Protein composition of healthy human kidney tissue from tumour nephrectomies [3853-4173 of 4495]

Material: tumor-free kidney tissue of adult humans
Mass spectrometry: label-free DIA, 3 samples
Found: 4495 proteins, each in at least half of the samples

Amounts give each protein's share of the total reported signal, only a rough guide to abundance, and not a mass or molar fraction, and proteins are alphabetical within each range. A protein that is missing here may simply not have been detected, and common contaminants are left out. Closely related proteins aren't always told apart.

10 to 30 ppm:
gene	description
AFAP1L2	Actin filament-associated protein 1-like 2
ANKRD28	Serine/threonine-protein phosphatase 6 regulatory ankyrin repeat subunit A
ARHGAP5	Rho GTPase-activating protein 5
AS3MT	Arsenite methyltransferase
C8orf33	UPF0488 protein C8orf33
CYP4F2	Cytochrome P450 4F2
GOSR2	Golgi SNAP receptor complex member 2
KANK1	KN motif and ankyrin repeat domain-containing protein 1
LOXL4	Lysyl oxidase homolog 4
MAD1L1	Mitotic spindle assembly checkpoint protein MAD1
MAN1A2	Mannosyl-oligosaccharide 1,2-alpha-mannosidase IB
MON2	Protein MON2 homolog
NCBP3	Nuclear cap-binding protein subunit 3
PHF2	Lysine-specific demethylase PHF2
PIP4K2B	Phosphatidylinositol 5-phosphate 4-kinase type-2 beta
PLEKHG3	Pleckstrin homology domain-containing family G member 3
PLRG1	Pleiotropic regulator 1
PLXNB1	Plexin-B1
POGLUT1	Protein O-glucosyltransferase 1
PPP1R9A	Neurabin-1
RNASEL	2-5A-dependent ribonuclease
SLC27A1	Long-chain fatty acid transport protein 1
SLC34A1	Sodium-dependent phosphate transport protein 2A
SRPK1	SRSF protein kinase 1
TBXAS1	Thromboxane-A synthase
THOC2	THO complex subunit 2
TREH	Trehalase
ZC3HAV1L	Zinc finger CCCH-type antiviral protein 1-like
ZCCHC8	Zinc finger CCHC domain-containing protein 8

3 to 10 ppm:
gene	name
AACS	Acetoacetyl-CoA synthetase
ABCB6	ATP-binding cassette sub-family B member 6
ABCD1	ATP-binding cassette sub-family D member 1
ACACA	Acetyl-CoA carboxylase 1
ADAMTSL5	ADAMTS-like protein 5
ADARB1	Double-stranded RNA-specific editase 1
ADGRL2	Adhesion G protein-coupled receptor L2
ADISSP	Adipose-secreted signaling protein
AFG2A	ATPase family gene 2 protein homolog A
AFTPH	Aftiphilin
AKAP13	A-kinase anchor protein 13
AKT3	RAC-gamma serine/threonine-protein kinase
AKTIP	AKT-interacting protein
AMDHD1	Probable imidazolonepropionase
AMPD3	AMP deaminase 3
ANKRD2	Ankyrin repeat domain-containing protein 2
AP1G2	AP-1 complex subunit gamma-like 2
APTX	Aprataxin
ARHGAP8	Rho GTPase-activating protein 8
ARHGEF28	Rho guanine nucleotide exchange factor 28
ARIH1	E3 ubiquitin-protein ligase ARIH1
ARSD	Arylsulfatase D
ARVCF	Splicing regulator ARVCF
ASCC1	Activating signal cointegrator 1 complex subunit 1
ASCC3	Activating signal cointegrator 1 complex subunit 3
ATG2B	Autophagy-related protein 2 homolog B
ATP9A	Probable phospholipid-transporting ATPase IIA
ATRX	Transcriptional regulator ATRX
BCAS2	Pre-mRNA-splicing factor SPF27
BCHE	Cholinesterase
BICC1	Protein bicaudal C homolog 1
BRD4	Bromodomain-containing protein 4
BUD23	18S rRNA (guanine-N(7))-methyltransferase
BYSL	Bystin
C6orf89	Bombesin receptor-activated protein C6orf89
CCDC102A	Coiled-coil domain-containing protein 102A
CD200	OX-2 membrane glycoprotein
CDC16	Cell division cycle protein 16 homolog
CDC42BPA	Serine/threonine-protein kinase MRCK alpha
CDK14	Cyclin-dependent kinase 14
CDK18	Cyclin-dependent kinase 18
CEBPZ	CCAAT/enhancer-binding protein zeta
CENPV	Centromere protein V
CHMP7	Charged multivesicular body protein 7
COPG2	Coatomer subunit gamma-2
CPN1	Carboxypeptidase N catalytic chain
CPXM1	Probable carboxypeptidase X1
CROCC	Rootletin
CSTF2	Cleavage stimulation factor subunit 2
CUL4B	Cullin-4B
CUL7	Cullin-7
CWC27	Spliceosome-associated protein CWC27 homolog
DDX41	Probable ATP-dependent RNA helicase DDX41
DFFB	DNA fragmentation factor subunit beta
DHX16	Pre-mRNA-splicing factor ATP-dependent RNA helicase DHX16
DHX36	ATP-dependent DNA/RNA helicase DHX36
DIDO1	Death-inducer obliterator 1
DIMT1	Dimethyladenosine transferase
DIP2C	Disco-interacting protein 2 homolog C
DNAJB12	DnaJ homolog subfamily B member 12
DNAJB6	DnaJ homolog subfamily B member 6
DNAJC1	DnaJ homolog subfamily C member 1
DOCK6	Dedicator of cytokinesis protein 6
DPP8	Dipeptidyl peptidase 8
DPP9	Dipeptidyl peptidase 9
DST	Dystonin
DVL2	Segment polarity protein dishevelled homolog DVL-2
DVL3	Segment polarity protein dishevelled homolog DVL-3
DYM	Dymeclin
ECE1	Endothelin-converting enzyme 1
EDEM3	ER degradation-enhancing alpha-mannosidase-like protein 3
EIF2D	Eukaryotic translation initiation factor 2D
EIF4ENIF1	Eukaryotic translation initiation factor 4E transporter
ELP4	Elongator complex protein 4
ENPP4	Bis(5'-adenosyl)-triphosphatase ENPP4
EVA1B	Protein eva-1 homolog B
EXOSC10	Exosome complex component 10
FAM120C	Constitutive coactivator of PPAR-gamma-like protein 2
FAM83H	Protein FAM83H
FAM91A1	Protein FAM91A1
FBLN2	Fibulin-2
FBXL8	F-box/LRR-repeat protein 8
FBXO7	F-box only protein 7
FER	Tyrosine-protein kinase Fer
FIG4	Polyphosphoinositide phosphatase
FMNL1	Formin-like protein 1
FMNL2	Formin-like protein 2
FRYL	Protein furry homolog-like
FXR2	RNA-binding protein FXR2
GABPA	GA-binding protein alpha chain
GDAP1	Ganglioside-induced differentiation-associated protein 1
GIMAP8	GTPase IMAP family member 8
GJB1	Gap junction beta-1 protein
GLB1L2	Beta-galactosidase-1-like protein 2
GNB1L	Guanine nucleotide-binding protein subunit beta-like protein 1
GNL1	Guanine nucleotide-binding protein-like 1
GOLGA5	Golgin subfamily A member 5
GPKOW	G-patch domain and KOW motifs-containing protein
GRB14	Growth factor receptor-bound protein 14
GRB7	Growth factor receptor-bound protein 7
HDGFL2	Hepatoma-derived growth factor-related protein 2
HEATR1	HEAT repeat-containing protein 1
HECTD1	E3 ubiquitin-protein ligase HECTD1
HLA-E	HLA class I histocompatibility antigen, alpha chain E
HMCES	Abasic site processing protein HMCES
HMGN3	High mobility group nucleosome-binding domain-containing protein 3
HOOK2	Protein Hook homolog 2
HOOK3	Protein Hook homolog 3
HPR	Haptoglobin-related protein
HRC	Sarcoplasmic reticulum histidine-rich calcium-binding protein
IFI35	Interferon-induced 35 kDa protein
IFIT2	Interferon-induced protein with tetratricopeptide repeats 2
IKBKB	Inhibitor of nuclear factor kappa-B kinase subunit beta
IL16	Pro-interleukin-16
IL6ST	Interleukin-6 receptor subunit beta
INPPL1	Phosphatidylinositol 3,4,5-trisphosphate 5-phosphatase 2
INTS4	Integrator complex subunit 4
IRF2BPL	Probable E3 ubiquitin-protein ligase IRF2BPL
ITGA4	Integrin alpha-4
ITGB3	Integrin beta-3
ITPR1	Inositol 1,4,5-trisphosphate-gated calcium channel ITPR1
ITPR3	Inositol 1,4,5-trisphosphate-gated calcium channel ITPR3
JAK1	Tyrosine-protein kinase JAK1
KDM1A	Lysine-specific histone demethylase 1A
KDM3B	Lysine-specific demethylase 3B
KIDINS220	Kinase D-interacting substrate of 220 kDa
KIF12	Kinesin-like protein KIF12
KIF16B	Kinesin-like protein KIF16B
KIF3B	Kinesin-like protein KIF3B
KRR1	KRR1 small subunit processome component homolog
LGALS4	Galectin-4
LGALS8	Galectin-8
LLGL1	Lethal(2) giant larvae protein homolog 1
LRP10	Low-density lipoprotein receptor-related protein 10
LRRC1	Leucine-rich repeat-containing protein 1
MAEA	E3 ubiquitin-protein transferase MAEA
MAGI1	Membrane-associated guanylate kinase, WW and PDZ domain-containing protein 1
MAMDC2	MAM domain-containing protein 2
MAP4K4	Mitogen-activated protein kinase kinase kinase kinase 4
MCMBP	Mini-chromosome maintenance complex-binding protein
MEPCE	7SK snRNA methylphosphate capping enzyme
METTL13	eEF1A lysine and N-terminal methyltransferase
MICALL2	MICAL-like protein 2
MINK1	Misshapen-like kinase 1
MPHOSPH10	U3 small nucleolar ribonucleoprotein protein MPP10
MRPL50	Large ribosomal subunit protein mL50
MSTO1	Protein misato homolog 1
MTERF4	Transcription termination factor 4, mitochondrial
MTHFD1L	Monofunctional C1-tetrahydrofolate synthase, mitochondrial
MTHFR	Methylenetetrahydrofolate reductase (NADPH)
MTMR14	Phosphatidylinositol-3,5-bisphosphate 3-phosphatase MTMR14
MTMR6	Phosphatidylinositol-3,5-bisphosphate 3-phosphatase MTMR6
MTSS1	Protein MTSS 1
MYCBP2	E3 ubiquitin-protein ligase MYCBP2
MYO1G	Unconventional myosin-Ig
MYO5A	Unconventional myosin-Va
MYO9B	Unconventional myosin-IXb
NAA25	N-alpha-acetyltransferase 25, NatB auxiliary subunit
NAA35	N-alpha-acetyltransferase 35, NatC auxiliary subunit
NAAA	N-acylethanolamine-hydrolyzing acid amidase
NBEAL1	Neurobeachin-like protein 1
NCDN	Neurochondrin
NCS1	Neuronal calcium sensor 1
NDUFAF7	Protein arginine methyltransferase NDUFAF7, mitochondrial
NEDD4	E3 ubiquitin-protein ligase NEDD4
NEO1	Neogenin
NF2	Merlin
NGLY1	Peptide-N(4)-(N-acetyl-beta-glucosaminyl)asparagine amidase
NHS	Actin remodeling regulator NHS
NIPBL	Nipped-B-like protein
NMD3	60S ribosomal export protein NMD3
NOC4L	Nucleolar complex protein 4 homolog
NOP9	Nucleolar protein 9
NOS1AP	Carboxyl-terminal PDZ ligand of neuronal nitric oxide synthase protein
NT5DC2	5'-nucleotidase domain-containing protein 2
NTHL1	Endonuclease III-like protein 1
NUB1	NEDD8 ultimate buster 1
NXN	Nucleoredoxin
OAS2	2'-5'-oligoadenylate synthase 2
OBSL1	Obscurin-like protein 1
P3H2	Prolyl 3-hydroxylase 2
PACS2	Phosphofurin acidic cluster sorting protein 2
PAK4	Serine/threonine-protein kinase PAK 4
PANK1	Pantothenate kinase 1
PARD3	Partitioning defective 3 homolog
PARP12	Protein mono-ADP-ribosyltransferase PARP12
PARP14	Protein mono-ADP-ribosyltransferase PARP14
PAXBP1	PAX3- and PAX7-binding protein 1
PCID2	PCI domain-containing protein 2
PCOLCE	Procollagen C-endopeptidase enhancer 1
PDE4DIP	Myomegalin
PEX6	Peroxisomal ATPase PEX6
PHC2	Polyhomeotic-like protein 2
PHF1	PHD finger protein 1
PHIP	PH-interacting protein
PID1	PTB-containing, cubilin and LRP1-interacting protein
PIK3AP1	Phosphoinositide 3-kinase adapter protein 1
PIP5K1C	Phosphatidylinositol 4-phosphate 5-kinase type-1 gamma
PLCL1	Inactive phospholipase C-like protein 1
POLR3E	DNA-directed RNA polymerase III subunit RPC5
POP1	Ribonucleases P/MRP protein subunit POP1
PPFIBP2	Liprin-beta-2
PPP1R10	Serine/threonine-protein phosphatase 1 regulatory subunit 10
PPP1R18	Phostensin
PRG2	Bone marrow proteoglycan
PRKD1	Serine/threonine-protein kinase D1
PUM3	Pumilio homolog 3
PVR	Poliovirus receptor
RAB31	Ras-related protein Rab-31
RALGAPA1	Ral GTPase-activating protein subunit alpha-1
RAPH1	Ras-associated and pleckstrin homology domains-containing protein 1
RASA1	Ras GTPase-activating protein 1
RCSD1	CapZ-interacting protein
REPS2	RalBP1-associated Eps domain-containing protein 2
RFX1	MHC class II regulatory factor RFX1
RMC1	Regulator of MON1-CCZ1 complex
RNF123	E3 ubiquitin-protein ligase RNF123
RNF181	E3 ubiquitin-protein ligase RNF181
RPP38	Ribonuclease P protein subunit p38
RPRD1B	Regulation of nuclear pre-mRNA domain-containing protein 1B
RUFY2	RUN and FYVE domain-containing protein 2
RXRA	Retinoic acid receptor RXR-alpha
S100A16	Protein S100-A16
S1PR1	Sphingosine 1-phosphate receptor 1
SBF1	Myotubularin-related protein 5
SBF2	Myotubularin-related protein 13
SDE2	Splicing regulator SDE2
SEC24A	Protein transport protein Sec24A
SECISBP2L	Selenocysteine insertion sequence-binding protein 2-like
SH3KBP1	SH3 domain-containing kinase-binding protein 1
SH3YL1	SH3 domain-containing YSC84-like protein 1
SHROOM2	Protein Shroom2
SIPA1L3	Signal-induced proliferation-associated 1-like protein 3
SLC25A19	Mitochondrial thiamine pyrophosphate carrier
SLC38A10	Solute carrier family 38 member 10
SLC39A14	Metal cation symporter ZIP14
SLC44A4	Choline transporter-like protein 4
SMCHD1	Structural maintenance of chromosomes flexible hinge domain-containing protein 1
SMNDC1	Survival of motor neuron-related-splicing factor 30
SORL1	Sortilin-related receptor
SOS1	Son of sevenless homolog 1
SOWAHC	Ankyrin repeat domain-containing protein SOWAHC
SPHK2	Sphingosine kinase 2
SPTA1	Spectrin alpha chain, erythrocytic 1
SREK1	Splicing regulatory glutamine/lysine-rich protein 1
SRPK2	SRSF protein kinase 2
SRSF10	Serine/arginine-rich splicing factor 10
STARD13	StAR-related lipid transfer protein 13
STK3	Serine/threonine-protein kinase 3
SYNM	Synemin
SZRD1	SUZ RNA-binding domain-containing
SZT2	KICSTOR complex protein SZT2
TACC2	Transforming acidic coiled-coil-containing protein 2
TAF5	Transcription initiation factor TFIID subunit 5
TANC1	Protein TANC1
TAOK1	Serine/threonine-protein kinase TAO1
TBC1D2B	TBC1 domain family member 2B
TEP1	Telomerase protein component 1
TGFBRAP1	Transforming growth factor-beta receptor-associated protein 1
THAP11	THAP domain-containing protein 11
THBS3	Thrombospondin-3
TMX3	Protein disulfide-isomerase TMX3
TRIM33	E3 ubiquitin-protein ligase TRIM33
TRIM4	E3 ubiquitin-protein ligase TRIM4
TRIP12	E3 ubiquitin-protein ligase TRIP12
TRMT112	Multifunctional methyltransferase subunit TRM112-like protein
TRPV4	Transient receptor potential cation channel subfamily V member 4
TTC19	Tetratricopeptide repeat protein 19, mitochondrial
TUB	Tubby protein homolog
UBE4B	Ubiquitin conjugation factor E4 B
UBR1	E3 ubiquitin-protein ligase UBR1
UNC93B1	Protein unc-93 homolog B1
USP19	Ubiquitin carboxyl-terminal hydrolase 19
USP2	Ubiquitin carboxyl-terminal hydrolase 2
UTP20	Small subunit processome component 20 homolog
UVRAG	UV radiation resistance-associated gene protein
WDR12	Ribosome biogenesis protein WDR12
WDR24	GATOR2 complex protein WDR24
WDR26	WD repeat-containing protein 26
WDR3	WD repeat-containing protein 3
WDR33	pre-mRNA 3' end processing protein WDR33
WDR45B	WD repeat domain phosphoinositide-interacting protein 3
WDR72	WD repeat-containing protein 72
XIAP	E3 ubiquitin-protein ligase XIAP
XPO5	Exportin-5
YAP1	Transcriptional coactivator YAP1
YY1	Transcriptional repressor protein YY1
ZBTB20	Zinc finger and BTB domain-containing protein 20
ZC3HC1	Zinc finger C3HC-type protein 1
ZFP36L1	mRNA decay activator protein ZFP36L1
ZFYVE19	Abscission/NoCut checkpoint regulator
ZPR1	Zinc finger protein ZPR1